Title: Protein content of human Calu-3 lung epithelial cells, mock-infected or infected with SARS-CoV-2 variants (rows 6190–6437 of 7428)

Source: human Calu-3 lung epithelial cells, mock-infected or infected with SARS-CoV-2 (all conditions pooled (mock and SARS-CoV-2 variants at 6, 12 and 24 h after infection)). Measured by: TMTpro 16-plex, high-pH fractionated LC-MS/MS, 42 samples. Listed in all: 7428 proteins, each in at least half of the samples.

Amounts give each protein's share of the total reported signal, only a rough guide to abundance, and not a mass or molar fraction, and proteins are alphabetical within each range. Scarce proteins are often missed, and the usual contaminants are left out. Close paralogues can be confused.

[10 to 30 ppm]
BNIP2 BCL2/adenovirus E1B 19 kDa protein-interacting protein 2
GPRIN1 G protein-regulated inducer of neurite outgrowth 1
SEPSECS O-phosphoseryl-tRNA(Sec) selenium transferase
SLC44A2 Choline transporter-like protein 2
SOD3 Extracellular superoxide dismutase [Cu-Zn]
TRPS1 Zinc finger transcription factor Trps1
UBE2B Ubiquitin-conjugating enzyme E2 B
ZCCHC9 Zinc finger CCHC domain-containing protein 9

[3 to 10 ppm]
ABCB8 Mitochondrial potassium channel ATP-binding subunit
ABCC5 ATP-binding cassette sub-family C member 5
ACVR1 Activin receptor type-1
ALG3 Dol-P-Man:Man(5)GlcNAc(2)-PP-Dol alpha-1,3-mannosyltransferase
ALKBH2 DNA oxidative demethylase ALKBH2
ALKBH8 tRNA (carboxymethyluridine(34)-5-O)-methyltransferase ALKBH8
ANAPC16 Anaphase-promoting complex subunit 16
ANKRD27 Ankyrin repeat domain-containing protein 27
AP4M1 AP-4 complex subunit mu-1
AP5Z1 AP-5 complex subunit zeta-1
APH1A Gamma-secretase subunit APH-1A
AQP5 Aquaporin-5
ARG2 Arginase-2, mitochondrial
ARHGAP39 Rho GTPase-activating protein 39
ARHGEF37 Rho guanine nucleotide exchange factor 37
ARHGEF6 Rho guanine nucleotide exchange factor 6
ARMCX5 Armadillo repeat-containing X-linked protein 5
ARRB2 Beta-arrestin-2
ASTE1 Single-strand DNA endonuclease ASTE1
ATG4C Cysteine protease ATG4C
ATN1 Atrophin-1
ATP5F1EP2 ATP synthase subunit epsilon-like protein, mitochondrial
ATP6V0A4 V-type proton ATPase 116 kDa subunit a 4
BAP1 Ubiquitin carboxyl-terminal hydrolase BAP1
BARD1 BRCA1-associated RING domain protein 1
BCAM Basal cell adhesion molecule
BCAS3 BCAS3 microtubule associated cell migration factor
BCL7C B-cell CLL/lymphoma 7 protein family member C
BICD1 Protein bicaudal D homolog 1
BICDL2 BICD family-like cargo adapter 2
BMP1 Bone morphogenetic protein 1
BOLA1 BolA-like protein 1
BTBD1 BTB/POZ domain-containing protein 1
C1orf122 Uncharacterized protein C1orf122
C2orf69 Mitochondrial protein C2orf69
CAPN15 Calpain-15
CAPN7 Calpain-7
CARD8 Caspase recruitment domain-containing protein 8
CBLB E3 ubiquitin-protein ligase CBL-B
CCDC71L Coiled-coil domain-containing protein 71L
CDC25C M-phase inducer phosphatase 3
CDC26 Anaphase-promoting complex subunit CDC26
CDC34 Ubiquitin-conjugating enzyme E2 R1
CDCA2 Cell division cycle-associated protein 2
CDCA7L Cell division cycle-associated 7-like protein
CDK17 Cyclin-dependent kinase 17
CDK5RAP2 CDK5 regulatory subunit-associated protein 2
CDKN2A Cyclin-dependent kinase inhibitor 2A
CDR2 Cerebellar degeneration-related protein 2
CEP192 Centrosomal protein of 192 kDa
CEP97 Centrosomal protein of 97 kDa
CHEK1 Serine/threonine-protein kinase Chk1
CHRAC1 Chromatin accessibility complex protein 1
CIAO2A Cytosolic iron-sulfur assembly component 2A
CIAO2B Cytosolic iron-sulfur assembly component 2B
CLDND1 Claudin domain-containing protein 1
CLN8 Protein CLN8
CNOT8 CCR4-NOT transcription complex subunit 8
CPEB4 Cytoplasmic polyadenylation element-binding protein 4
CUL9 Cullin-9
CYTH2 Cytohesin-2
DDHD1 Phospholipase DDHD1
DERL2 Derlin-2
DFFB DNA fragmentation factor subunit beta
DGAT1 Diacylglycerol O-acyltransferase 1
DNAJC17 DnaJ homolog subfamily C member 17
DOHH Deoxyhypusine hydroxylase
DUSP14 Dual specificity protein phosphatase 14
DVL2 Segment polarity protein dishevelled homolog DVL-2
DYNC2LI1 Cytoplasmic dynein 2 light intermediate chain 1
E2F3 Transcription factor E2F3
ECD Protein ecdysoneless homolog
EDEM2 ER degradation-enhancing alpha-mannosidase-like protein 2
ENDOG Endonuclease G, mitochondrial
ENPP5 Ectonucleotide pyrophosphatase/phosphodiesterase family member 5
ENTPD4 Ectonucleoside triphosphate diphosphohydrolase 4
ERCC5 DNA excision repair protein ERCC-5
FAM120B Constitutive coactivator of peroxisome proliferator-activated receptor gamma
FAM133A Protein FAM133A
FAM8A1 Protein FAM8A1
FBXL6 F-box/LRR-repeat protein 6
GALNT6 Polypeptide N-acetylgalactosaminyltransferase 6
GAMT Guanidinoacetate N-methyltransferase
GBA2 Non-lysosomal glucosylceramidase
GDPD1 Lysophospholipase D GDPD1
GID4 Glucose-induced degradation protein 4 homolog
GID8 Glucose-induced degradation protein 8 homolog
GINS1 DNA replication complex GINS protein PSF1
GNPTG N-acetylglucosamine-1-phosphotransferase subunit gamma
GPRC5C G-protein coupled receptor family C group 5 member C
HAUS1 HAUS augmin-like complex subunit 1
HAUS7 HAUS augmin-like complex subunit 7
HEXIM2 Protein HEXIM2
HLCS Biotin--protein ligase
HNF4A Hepatocyte nuclear factor 4-alpha
IDUA Alpha-L-iduronidase
IL4I1 L-amino-acid oxidase
INIP SOSS complex subunit C
INPP5F Phosphatidylinositide phosphatase SAC2
INTS15 Integrator complex subunit 15
JADE3 Protein Jade-3
JUND Transcription factor JunD
KBTBD4 Kelch repeat and BTB domain-containing protein 4
KIF1B Kinesin-like protein KIF1B
KIF3C Kinesin-like protein KIF3C
KLHL9 Kelch-like protein 9
KMT2B Histone-lysine N-methyltransferase 2B
LENG9 Leukocyte receptor cluster member 9
LIPE Hormone-sensitive lipase
LRCH4 Leucine-rich repeat and calponin homology domain-containing protein 4
LRIF1 Ligand-dependent nuclear receptor-interacting factor 1
MAML2 Mastermind-like protein 2
MANBA Beta-mannosidase
MBD4 Methyl-CpG-binding domain protein 4
MED28 Mediator of RNA polymerase II transcription subunit 28
METTL15 12S rRNA N(4)-cytidine methyltransferase METTL15
MGAT3 Beta-1,4-mannosyl-glycoprotein 4-beta-N-acetylglucosaminyltransferase
MINDY2 Ubiquitin carboxyl-terminal hydrolase MINDY-2
MRM2 rRNA methyltransferase 2, mitochondrial
MRPL23 Large ribosomal subunit protein uL23m
MRPL42 Large ribosomal subunit protein mL42
MRPS18C Small ribosomal subunit protein bS18m
MT-ND2 NADH-ubiquinone oxidoreductase chain 2
MTARC2 Mitochondrial amidoxime reducing component 2
NAF1 H/ACA ribonucleoprotein complex non-core subunit NAF1
NEU1 Sialidase-1
NFX1 Transcriptional repressor NF-X1
NOCT Nocturnin
NPEPL1 Probable aminopeptidase NPEPL1
NR2C2 Nuclear receptor subfamily 2 group C member 2
NSD2 Histone-lysine N-methyltransferase NSD2
NSMCE4A Non-structural maintenance of chromosomes element 4 homolog A
OPA3 Optic atrophy 3 protein
OSGEPL1 tRNA N6-adenosine threonylcarbamoyltransferase, mitochondrial
OXNAD1 Oxidoreductase NAD-binding domain-containing protein 1
PARP2 Poly [ADP-ribose] polymerase 2
PAXIP1 PAX-interacting protein 1
PDCD2 Programmed cell death protein 2
PDCD2L Programmed cell death protein 2-like
PGS1 CDP-diacylglycerol--glycerol-3-phosphate 3-phosphatidyltransferase, mitochondrial
PHF12 PHD finger protein 12
PHLDB3 Pleckstrin homology-like domain family B member 3
PIGQ Phosphatidylinositol N-acetylglucosaminyltransferase subunit Q
PIGX GPI alpha-1,4-mannosyltransferase I, stabilizing subunit
PISD Phosphatidylserine decarboxylase proenzyme, mitochondrial
PLEKHA3 Pleckstrin homology domain-containing family A member 3
POLE2 DNA polymerase epsilon subunit 2
PPP3CB Serine/threonine-protein phosphatase 2B catalytic subunit beta isoform
PRDM1 PR domain zinc finger protein 1
PRDM2 PR domain zinc finger protein 2
PRSS22 Brain-specific serine protease 4
PTEN Phosphatidylinositol 3,4,5-trisphosphate 3-phosphatase and dual-specificity protein phosphatase PTEN
PXDC1 PX domain-containing protein 1
R3HDM4 R3H domain-containing protein 4
RAB19 Ras-related protein Rab-19
RAB2B Ras-related protein Rab-2B
RABL2B Rab-like protein 2B
RAD1 Cell cycle checkpoint protein RAD1
RAD54L2 Helicase ARIP4
RCC1L RCC1-like G exchanging factor-like protein
RGS19 Regulator of G-protein signaling 19
RHBDD3 Rhomboid domain-containing protein 3
RIPK3 Receptor-interacting serine/threonine-protein kinase 3
RLIG1 RNA ligase 1
RNASEH2C Ribonuclease H2 subunit C
RNF139 E3 ubiquitin-protein ligase RNF139
RNF149 E3 ubiquitin-protein ligase RNF149
RNF220 E3 ubiquitin-protein ligase RNF220
RPAIN RPA-interacting protein
RPS27L Ribosomal protein eS27-like
RPUSD2 Pseudouridylate synthase RPUSD2
RWDD4 RWD domain-containing protein 4
SCAP Sterol regulatory element-binding protein cleavage-activating protein
SECISBP2L Selenocysteine insertion sequence-binding protein 2-like
SEMA4B Semaphorin-4B
SESN2 Sestrin-2
SEZ6L2 Seizure 6-like protein 2
SH3RF2 E3 ubiquitin-protein ligase SH3RF2
SIN3B Paired amphipathic helix protein Sin3b
SIRPA Tyrosine-protein phosphatase non-receptor type substrate 1
SIRT6 NAD-dependent protein deacylase sirtuin-6
SKA3 Spindle and kinetochore-associated protein 3
SLC20A1 Sodium-dependent phosphate transporter 1
SLC25A36 Solute carrier family 25 member 36
SLC25A44 Solute carrier family 25 member 44
SLC35F2 Solute carrier family 35 member F2
SLC38A2 Sodium-coupled neutral amino acid symporter 2
SORT1 Sortilin
SPATA20 Spermatogenesis-associated protein 20
SRCIN1 SRC kinase signaling inhibitor 1
STEAP2 Metalloreductase STEAP2
STX2 Syntaxin-2
SUCO SUN domain-containing ossification factor
SYK Tyrosine-protein kinase SYK
SYNJ1 Synaptojanin-1
TAF1 Transcription initiation factor TFIID subunit 1
TAF2 Transcription initiation factor TFIID subunit 2
TAF8 Transcription initiation factor TFIID subunit 8
TAMM41 Phosphatidate cytidylyltransferase, mitochondrial
TATDN3 Deoxyribonuclease TATDN3
TBL1X F-box-like/WD repeat-containing protein TBL1X
TCEAL3 Transcription elongation factor A protein-like 3
TCF12 Transcription factor 12
TGIF1 Homeobox protein TGIF1
THTPA Thiamine-triphosphatase
TMEM179B Transmembrane protein 179B
TMEM184B Transmembrane protein 184B
TMEM237 Transmembrane protein 237
TMEM62 Transmembrane protein 62
TMEM9B Transmembrane protein 9B
TNFRSF11B Tumor necrosis factor receptor superfamily member 11B
TNFRSF12A Tumor necrosis factor receptor superfamily member 12A
TNKS2 Poly [ADP-ribose] polymerase tankyrase-2
TNRC18 Trinucleotide repeat-containing gene 18 protein
TRAF3IP1 TRAF3-interacting protein 1
TRMT11 tRNA (guanine(10)-N(2))-methyltransferase TRMT11
TSEN15 tRNA-splicing endonuclease subunit Sen15
TSPAN3 Tetraspanin-3
TTC39A Tetratricopeptide repeat protein 39A
TTYH3 Protein tweety homolog 3
TUBGCP4 Gamma-tubulin complex component 4
TYK2 Non-receptor tyrosine-protein kinase TYK2
UAP1L1 UDP-N-acetylhexosamine pyrophosphorylase-like protein 1
UGT1A1 UDP-glucuronosyltransferase 1A1
UPRT Uracil phosphoribosyltransferase homolog
VPS26C Vacuolar protein sorting-associated protein 26C
WDR20 WD repeat-containing protein 20
WRAP53 Telomerase Cajal body protein 1
WWP2 NEDD4-like E3 ubiquitin-protein ligase WWP2
YAE1 Protein YAE1 homolog
ZBTB33 Transcriptional regulator Kaiso
ZDHHC20 Palmitoyltransferase ZDHHC20
ZDHHC9 Palmitoyltransferase ZDHHC9
ZMYM1 Zinc finger MYM-type protein 1
ZNF24 Zinc finger protein 24
ZNF516 Zinc finger protein 516
ZNF714 Zinc finger protein 714
ZNF8 Zinc finger protein 8
ZNF865 Zinc finger protein 865
ZSWIM8 Zinc finger SWIM domain-containing protein 8